Title: SAUSA300_0419 (Uncharacterized lipoprotein SAUSA300_0419) in Staphylococcus aureus

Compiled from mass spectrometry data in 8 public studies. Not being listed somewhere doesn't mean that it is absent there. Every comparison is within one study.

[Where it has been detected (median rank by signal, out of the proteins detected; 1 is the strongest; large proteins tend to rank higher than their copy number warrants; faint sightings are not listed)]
• cultured cells | #470 of 1300 (8 studies, middle half 420 to 570)

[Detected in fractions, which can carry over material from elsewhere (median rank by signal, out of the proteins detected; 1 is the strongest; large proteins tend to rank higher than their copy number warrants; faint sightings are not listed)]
• cultured cells, culture medium | #110 of 1400 (1 study)

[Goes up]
• secreted proteins from Staphylococcus aureus USA300 LAC cultures grown in TSB | 6 h vs 3 h of growth | 2.5-fold (n=4)
• Staphylococcus aureus USA300 JE2 cultures in BHI broth | cefazolin (16 µg/mL) vs untreated | 2.5-fold (n=3)
• Staphylococcus aureus JE2 (MRSA) cultures grown on agar | growth in milk vs growth on BHI | 4-fold (n=5)
• Staphylococcus aureus JE2 (MRSA) cultures grown on agar | growth in milk vs growth on bovine serum | 19-fold (n=5)

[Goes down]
• Staphylococcus aureus USA300 LAC wild-type cells grown in TSB | 500 µM 2,2-dipyridyl (6 h) vs untreated | 2.3-fold (n=3)
• Staphylococcus aureus JE2 (MRSA) cultures grown on agar | growth on bovine serum vs growth on BHI | 4.4-fold (n=5)